Proteome of cultured Bifidobacterium dentium cells (rows 1–221 of 442)

Bifidobacterium dentium is a Gram-positive, anaerobic bacterium found in the human mouth and intestine. Cultured cells were analysed by high-resolution LC-MS/MS to catalogue the proteins they contain. Like other bifidobacteria, it ferments sugars through the 'bifid shunt', which relies on the enzyme phosphoketolase rather than the classic glycolytic route.

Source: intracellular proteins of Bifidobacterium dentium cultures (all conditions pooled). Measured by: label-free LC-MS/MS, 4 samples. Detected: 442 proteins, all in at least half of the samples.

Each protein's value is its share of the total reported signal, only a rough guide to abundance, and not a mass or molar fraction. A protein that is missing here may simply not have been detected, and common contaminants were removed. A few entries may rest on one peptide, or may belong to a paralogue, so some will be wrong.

1. B5790_1153 – Glyceraldehyde-3-phosphate dehydrogenase [A0A1V8Q4N6] — 15%
2. HMPREF0168_0333 – ESAT-6-like protein [E0Q5C6] — 12%
3. hup – DNA-binding protein HB1 [E0Q7X2] — 8.1%
4. glnD – ESAT-6-like protein [D2Q5F3] — 6.7%
5. glnH – ABC transporter, substrate-binding protein, family 3 [E0Q826] — 4.8%
6. BDP_0195 – Poly(Hydroxyalcanoate) granule associated protein (Phasin) [D2Q7Q6] — 4.6%
7. B5790_1976 – ABC transporter substrate-binding protein [A0A1V8Q2N1] — 2.5%
8. HMPREF0168_1324 – ABC transporter, substrate-binding protein, family 3 [E0Q866] — 2.5%
9. rpmC – 50S ribosomal protein L29 [D2Q8H8] — 2%
10. rplQ – 50S ribosomal protein L17 [A0A1V8Q4Y4] — 2%
11. BDP_0060 – Amino acid permease [D2Q706] — 1.7%
12. malE – MalE Maltose/maltodextrin-binding protein [D2Q7J3] — 1.6%
13. rplL – 50S ribosomal protein L7/L12 [A0A1V8Q4T1] — 1.3%
14. amyE – ABC transporter, solute-binding protein [E0QA51] — 1.3%
15. rpmI – 50S ribosomal protein L35 [A0A1V8Q4P0] — 1.2%
16. GBB04_00705 – Cell wall synthesis protein Wag31 [A0A1V8Q4N9] — 1.1%
17. groL – 60 kDa chaperonin [A0A1V8Q354] — 0.94%
18. HMPREF0168_0334 – ESAT-6-like protein [E0Q5C7] — 0.91%
19. B5790_0324 – Amino acid ABC transporter substrate-binding protein [A0A1V8Q6Q0] — 0.89%
20. rpsS – 30S ribosomal protein S19 [E0Q8P1] — 0.85%
21. trxA – Thioredoxin [E0Q4Q6] — 0.82%
22. rpsT – 30S ribosomal protein S20 [D2QA77] — 0.75%
23. groS – 10 kDa chaperonin [A0A1V8Q4U8] — 0.62%
24. BDP_1780 – Uncharacterized protein [D2Q602] — 0.62%
25. rplA – 50S ribosomal protein L1 [A0A1V8Q5W3] — 0.6%
26. rplT – 50S ribosomal protein L20 [A0A1V8Q4E4] — 0.58%
27. B5790_1134 – ABC transporter substrate-binding protein [A0A1V8Q4B6] — 0.56%
28. BDP_2238 – ATP-binding protein of ABC transporter system for sugars [D2Q7N0] — 0.52%
29. rplK – 50S ribosomal protein L11 [E0Q8X0] — 0.51%
30. cpa – Fibronectin binding protein I Cpa [D2Q6N9] — 0.5%
31. B5790_1488 – Phosphoketolase [A0A1V8Q3Q2] — 0.5%
32. B5790_1269 – Helicase [A0A1V8Q539] — 0.48%
33. purL – Phosphoribosylformylglycinamidine synthase [D2Q9A1] — 0.48%
34. rplX – 50S ribosomal protein L24 [E0Q8N4] — 0.48%
35. HMPREF0168_2013 – ABC transporter, permease protein [E0QA55] — 0.45%
36. rpsI – 30S ribosomal protein S9 [A0A1V8Q503] — 0.45%
37. oppA2 – OppA2 Oligopeptide-binding protein oppA [D2Q577] — 0.44%
38. BDP_0057 – Serine protease [D2Q703] — 0.44%
39. lemA – LemA LemA protein [D2Q8A9] — 0.44%
40. rpsP – 30S ribosomal protein S16 [D2Q856] — 0.43%
41. xseB – Exodeoxyribonuclease 7 small subunit [D2Q5S5] — 0.41%
42. B5790_1370 – O-acetylhomoserine aminocarboxypropyltransferase [A0A1V8Q3E3] — 0.41%
43. atpF – ATP synthase subunit b [D2Q6H0] — 0.39%
44. rpmA – 50S ribosomal protein L27 [D2Q888] — 0.38%
45. dnaK – Chaperone protein DnaK [D2Q7H5] — 0.37%
46. B5790_0031 – Phosphotransferase [A0A1V8Q7H3] — 0.36%
47. tal – Transaldolase [D2QAD8] — 0.34%
48. BDP_2037 – Chemotaxis protein [D2Q6R6] — 0.33%
49. HMPREF0168_1325 – ABC transporter, substrate-binding protein, family 3 [E0Q867] — 0.33%
50. HMPREF0168_1177 – Thiamine transporter protein (Thia_YuaJ) [E0Q7R9] — 0.32%
51. mscL – Large-conductance mechanosensitive channel [D2Q6J2] — 0.3%
52. BDP_0707 – Band 7 protein [D2Q984] — 0.3%
53. rplB – 50S ribosomal protein L2 [E0Q8P2] — 0.3%
54. BDP_0027 – DUF3073 domain-containing protein [D2Q6X8] — 0.28%
55. gatC – Aspartyl/glutamyl-tRNA(Asn/Gln) amidotransferase subunit C [E0QAK3] — 0.27%
56. BDP_1937 – DUF8094 domain-containing protein [D2Q6E9] — 0.25%
57. BDP_0692 – Lipoprotein [D2Q969] — 0.23%
58. eno – Enolase [D2Q9N9] — 0.21%
59. BDP_1134 – Nucleotide-binding protein BDP_1134 [D2QAC9] — 0.21%
60. fas – Fatty acid synthase Fas [D2Q8A3] — 0.19%
61. rpsK – 30S ribosomal protein S11 [D2Q8J5] — 0.19%
62. BDP_0254 – Phosphoenolpyruvate-protein phosphotransferase [D2Q7W3] — 0.19%
63. B5790_1132 – Peptide ABC transporter permease [A0A1V8Q4R1] — 0.19%
64. BDP_1186 – CDP-diacylglycerol--glycerol-3-phosphate 3-phosphatidyltransferase [D2QAH8] — 0.18%
65. pyrP – PyrP Uracil permease [D2Q9L0] — 0.17%
66. BDP_0135 – Amino acid permease [D2Q773] — 0.17%
67. frc – Formyl-CoA:oxalate CoA-transferase [D2Q6H4] — 0.17%
68. BDP_0379 – Cell division protein [D2Q8C0] — 0.17%
69. ppgK – ROK family protein [E0Q5X3] — 0.16%
70. rpsL – 30S ribosomal protein S12 [A0A1V8Q6T2] — 0.16%
71. rpmB – 50S ribosomal protein L28 [E0Q921] — 0.16%
72. HMPREF0168_0074 – Pilin isopeptide linkage domain protein [E0Q4L7] — 0.15%
73. rpsE – 30S ribosomal protein S5 [D2Q8I7] — 0.14%
74. BDP_0112 – Sugar ABC uptake system, solute-binding protein [D2Q751] — 0.14%
75. rpmD – 50S ribosomal protein L30 [E0Q8M7] — 0.13%
76. B5790_1580 – Linear amide C-N hydrolase, choloylglycine hydrolase family protein [A0A1V8Q401] — 0.13%
77. rpmG – 50S ribosomal protein L33 [A0A1V8Q5A5] — 0.12%
78. BDP_1875 – Cell surface protein with gram positive anchor and Cna protein B-type domains [D2Q692] — 0.12%
79. BDP_0018 – Ferritin domain-containing protein [D2Q6J4] — 0.11%
80. frr – Ribosome-recycling factor [A0A1V8Q4L9] — 0.11%
81. tkt – Transketolase [D2QAD9] — 0.11%
82. glmS – Glutamine--fructose-6-phosphate aminotransferase [isomerizing] [E0Q862] — 0.1%
83. BDP_0002 – Beta sliding clamp [D2Q6H9] — 0.1%
84. BDP_2261 – Protein-disulfide isomerase [D2Q809] — 0.1%
85. ldh2 – L-lactate dehydrogenase [E0Q5E4] — 0.1%
86. pyrF – Orotidine 5'-phosphate decarboxylase [D2QA95] — 0.1%
87. B5790_1334 – Cell wall integrity and stress response protein 1 [A0A1V8Q3N2] — 0.1%
88. rpsA – Putative ribosomal protein S1 [E0Q778] — 0.099%
89. rpsC – 30S ribosomal protein S3 [A0A1V8Q598] — 0.098%
90. BDP_2205 – Permease protein of ABC transporter system for sugars [D2Q7J9] — 0.096%
91. dut – Deoxyuridine 5'-triphosphate nucleotidohydrolase [A0A1V8Q2F1] — 0.091%
92. pgi – Glucose-6-phosphate isomerase [E0Q8Z0] — 0.084%
93. grpE – Protein GrpE [D2Q7H4] — 0.081%
94. lysS – Lysine--tRNA ligase [D2Q8P9] — 0.079%
95. rplE – 50S ribosomal protein L5 [D2Q8I2] — 0.078%
96. pgsA2 – PgsA2 CDP-diacylglycerol--glycerol-3-phosphate 3-phosphatidyltransferase [D2QB47] — 0.078%
97. BDP_1610 – Solute binding protein of ABC transporter system [D2Q5I7] — 0.078%
98. HMPREF0168_0335 – Uncharacterized protein [E0Q5C8] — 0.077%
99. rplJ – 50S ribosomal protein L10 [D2Q8D5] — 0.077%
100. rplR – 50S ribosomal protein L18 [A0A1V8Q5A9] — 0.077%
101. rplD – 50S ribosomal protein L4 [E0Q8P4] — 0.075%
102. secY – Protein translocase subunit SecY [E0Q8M5] — 0.074%
103. BDP_1073 – Branched-chain amino acid aminotransferase [D2QA75] — 0.074%
104. B5790_0025 – GtrA-like protein [A0A1V8Q752] — 0.074%
105. rplV – 50S ribosomal protein L22 [D2Q8H5] — 0.073%
106. HMPREF0168_0809 – Secreted protein [E0Q6Q1] — 0.071%
107. B5790_1169 – Peptide ABC transporter substrate-binding protein [A0A1V8Q4Q9] — 0.07%
108. vexP3 – ATP-binding protein of ABC transporter system VexP3 [D2Q6A7] — 0.069%
109. clpB – Chaperone protein ClpB [E0QAJ7] — 0.066%
110. BDP_0007 – Hypothetical membrane spanning protein [D2Q6I4] — 0.064%
111. B5790_0020 – DUF805 domain-containing protein [A0A1V8Q792] — 0.064%
112. fucP – L-fucose:H+ symporter permease [E0Q4Z3] — 0.063%
113. glnPH – ABC transporter, permease protein [E0Q7U4] — 0.061%
114. BDP_2003 – Pyridoxal phosphate homeostasis protein [D2Q6N4] — 0.061%
115. BDP_0392 – Solute binding protein of ABC transporter system [D2Q8D3] — 0.06%
116. psp1 – Endoribonuclease L-PSP [D2Q6E6] — 0.06%
117. BDP_0832 – ECF transporter S component [D2Q9K5] — 0.059%
118. tsf – Elongation factor Ts [D2QAJ2] — 0.059%
119. HMPREF0168_2122 – Uncharacterized protein [E0QAG4] — 0.059%
120. B5790_1080 – Uncharacterized protein [A0A1V8Q5I7] — 0.056%
121. rpsO – 30S ribosomal protein S15 [D2Q8A7] — 0.055%
122. BDP_0704 – Solute-binding protein of ABC transporter system [D2Q981] — 0.054%
123. B5790_1770 – Endonuclease [A0A1V8Q308] — 0.054%
124. HMPREF0168_2067 – ABC transporter, solute-binding protein [E0QAA9] — 0.054%
125. bgl5 – Bgl5 Beta-glucosidase [D2Q807] — 0.054%
126. B5790_0235 – Alpha-1,4 glucan phosphorylase [A0A1V8Q7R8] — 0.051%
127. hpf – Ribosome hibernation promoting factor [A0A1V8Q4I8] — 0.051%
128. rpsB – 30S ribosomal protein S2 [A0A1V8Q471] — 0.05%
129. bacA – Undecaprenyl-diphosphatase [D2QAE3] — 0.05%
130. B5790_0694 – Cell division protein [A0A1V8Q6I4] — 0.05%
131. BDP_0231 – Aspartokinase [D2Q7U1] — 0.05%
132. B5790_0597 – Sugar ABC transporter permease [A0A1V8Q696] — 0.049%
133. B5790_0334 – Amino acid ABC transporter permease [A0A1V8Q6Q9] — 0.049%
134. hisE – Phosphoribosyl-ATP pyrophosphatase [D2QAI0] — 0.048%
135. hlyIII – Hemolysin-III related protein [D2Q9P7] — 0.048%
136. rpsR – 30S ribosomal protein S18 [A0A1V8Q5M9] — 0.048%
137. BDP_0844 – Esterase [D2Q9L6] — 0.048%
138. clpP – ATP-dependent Clp protease proteolytic subunit [E0Q7T2] — 0.046%
139. gpmA – 2,3-bisphosphoglycerate-dependent phosphoglycerate mutase [A0A1V8Q7I4] — 0.046%
140. crgA – Cell division protein CrgA [A0A1V8Q839] — 0.044%
141. B5790_1967 – Formate acetyltransferase [A0A1V8Q244] — 0.043%
142. atpA – ATP synthase subunit alpha [D2Q6G8] — 0.042%
143. BDP_2056 – Surface protein C [D2Q6T5] — 0.042%
144. lgt – Phosphatidylglycerol--prolipoprotein diacylglyceryl transferase [E0Q691] — 0.042%
145. rho – Transcription termination factor Rho [D2Q6L5] — 0.042%
146. tuf – Elongation factor Tu [E0Q7Z3] — 0.041%
147. BDP_1167 – MIP family channel protein [D2QAG0] — 0.041%
148. HMPREF0168_0182 – Putative glutamate/gamma-aminobutyrate antiporter [E0Q4X5] — 0.041%
149. HMPREF0168_1408 – Universal stress family protein [E0Q8F0] — 0.041%
150. rplF – 50S ribosomal protein L6 [E0Q8N0] — 0.04%
151. rplU – 50S ribosomal protein L21 [D2Q887] — 0.04%
152. HMPREF0168_0095 – Uncharacterized protein [E0Q4N8] — 0.039%
153. argJ – Arginine biosynthesis bifunctional protein ArgJ [D2QAS7] — 0.039%
154. B5790_0706 – UPF0109 protein B5790_0706 [A0A1V8Q6F6] — 0.039%
155. rpoZ – DNA-directed RNA polymerase subunit omega [A0A1V8Q361] — 0.039%
156. sepF – Cell division protein SepF [D2Q5H0] — 0.038%
157. B5790_0950 – Galactose-1-phosphate uridylyltransferase [A0A1V8Q5G2] — 0.038%
158. pyrE – Orotate phosphoribosyltransferase [D2QA98] — 0.038%
159. B5790_1278 – ATP-binding protein [A0A1V8Q4S6] — 0.038%
160. pgm – Phosphoglucomutase, alpha-D-glucose phosphate-specific [E0Q8J6] — 0.037%
161. greA – Transcription elongation factor GreA [E0Q7A1] — 0.037%
162. rpsM – 30S ribosomal protein S13 [D2Q8J4] — 0.036%
163. rplC – 50S ribosomal protein L3 [A0A1V8Q520] — 0.036%
164. rpsQ – 30S ribosomal protein S17 [D2Q8H9] — 0.036%
165. B5790_0039 – Transglycosylase [A0A1V8Q746] — 0.035%
166. BDP_1984 – Flavin containing amine oxidoreductase [D2Q6L6] — 0.035%
167. B5790_1414 – General stress protein [A0A1V8Q3X2] — 0.035%
168. BDP_1306 – Conserved hypothetical membrane spanning protein [D2QAT8] — 0.035%
169. pgk – Phosphoglycerate kinase [D2QAD1] — 0.035%
170. HMPREF0168_1464 – ABC transporter, substrate-binding protein, family 3 [E0Q8K6] — 0.035%
171. rpsH – 30S ribosomal protein S8 [D2Q8I4] — 0.034%
172. BDP_0117 – Transporter of the MFS family [D2Q756] — 0.034%
173. B5790_0768 – Uncharacterized protein [A0A1V8Q5L5] — 0.034%
174. BDP_0369 – Conserved hypothetical membrane spanning protein [D2Q8B0] — 0.034%
175. HMPREF0168_0023 – Uncharacterized protein [E0Q4G6] — 0.033%
176. pta – Phosphate acetyltransferase [D2QA14] — 0.032%
177. rgpC – Transport permease protein [E0QAW8] — 0.032%
178. rpoC – DNA-directed RNA polymerase subunit beta' [E0Q4T8] — 0.031%
179. clp2 – ATP-dependent Clp protease proteolytic subunit [D2Q9H3] — 0.031%
180. rplM – 50S ribosomal protein L13 [A0A1V8Q509] — 0.031%
181. BDP_2082 – Permease protein of ABC transporter system [D2Q6V6] — 0.03%
182. B5790_1211 – Uncharacterized protein [A0A1V8Q4Q4] — 0.029%
183. mtnV – Aminotransferase [E0Q821] — 0.029%
184. scrT – Sucrose transporter [D2Q754] — 0.029%
185. rlpW – 50S ribosomal protein L23 [D2Q8H2] — 0.029%
186. BDP_1936 – Thioredoxin domain-containing protein [D2Q6E8] — 0.029%
187. efp – Elongation factor P [A0A1V8Q6E1] — 0.029%
188. B5790_0026 – MIFH/DOPD protein family [A0A1V8Q7P2] — 0.028%
189. oxc – Oxalyl-CoA decarboxylase [D2Q6H6] — 0.028%
190. HMPREF0168_2254 – Peripla_BP_4 domain-containing protein [E0QAU6] — 0.028%
191. glnA – Glutamine synthetase [E0Q603] — 0.027%
192. argG – Argininosuccinate synthase [A0A1V8Q2L7] — 0.027%
193. BDP_2265 – LytR_C domain-containing protein [D2Q813] — 0.027%
194. yajC – Protein translocase subunit YajC [D2QAG6] — 0.026%
195. BDP_0659 – Solute-binding protein of ABC transporter system for sugars [D2Q937] — 0.026%
196. BDP_0882 – Cell envelope-related transcriptional attenuator [D2Q9Q1] — 0.026%
197. BDP_0783 – ATPase involved in DNA repair [D2Q9F7] — 0.026%
198. glgE – Alpha-1,4-glucan:maltose-1-phosphate maltosyltransferase [D2Q6K2] — 0.025%
199. rplN – 50S ribosomal protein L14 [D2Q8I0] — 0.025%
200. HMPREF0168_1275 – CARDB domain-containing protein [E0Q817] — 0.025%
201. B5790_1558 – Tripartite tricarboxylate transporter TctB family protein [A0A1V8Q3X1] — 0.024%
202. rplY – 50S ribosomal protein L25 [D2QA74] — 0.024%
203. clpC – ATPase family associated with various cellular activities (AAA) [E0Q7V1] — 0.024%
204. BDP_0898 – ABC transporter solute-binding protein [D2Q9R6] — 0.024%
205. B5790_0036 – PAP2 family phosphoesterase [A0A1V8Q7P8] — 0.023%
206. argF – Ornithine carbamoyltransferase [D2QAS4] — 0.023%
207. rpsG – 30S ribosomal protein S7 [D2Q9A8] — 0.023%
208. aad – Aldehyde-alcohol dehydrogenase [E0Q8P8] — 0.023%
209. B5790_1459 – Pyruvate kinase [A0A1V8Q3W7] — 0.023%
210. rplO – 50S ribosomal protein L15 [A0A1V8Q5E1] — 0.023%
211. BDP_1572 – Serine protease [D2Q5F1] — 0.022%
212. purE – N5-carboxyaminoimidazole ribonucleotide mutase [E0Q813] — 0.021%
213. rplS – 50S ribosomal protein L19 [D2Q879] — 0.021%
214. BDP_2045 – Glucosyltransferase-S [D2Q6S4] — 0.021%
215. rpsF – 30S ribosomal protein S6 [D2Q6Q1] — 0.021%
216. BDP_0246 – UDP-glactopyranose mutase [D2Q7V6] — 0.02%
217. B5790_0442 – UDP-glucose 4-epimerase [A0A1V8Q7A8] — 0.02%
218. BDP_0866 – UPF0182 protein BDP_0866 [D2Q9N5] — 0.02%
219. B5790_1872 – Calcium-binding protein [A0A1V8Q2V1] — 0.02%
220. metN – Methionine import ATP-binding protein MetN [A0A1V8Q6S7] — 0.02%
221. BDP_0542 – Conserved hypothetical membrane spanning protein [D2Q8S5] — 0.019%

Glyceraldehyde-3-phosphate dehydrogenase leads the list, followed by ESAT-6-like secreted proteins, the nucleoid protein HU (DNA-binding protein HB1), many ribosomal proteins and the GroEL/GroES chaperonins. Solute-binding proteins of ABC transporters for amino acids, maltose and other sugars are also prominent, along with phosphoketolase, the key enzyme of the bifid shunt. Several membrane and surface proteins appear, so the extract is not strictly cytoplasmic. Values are each protein's share of the total measured intensity, not absolute amounts.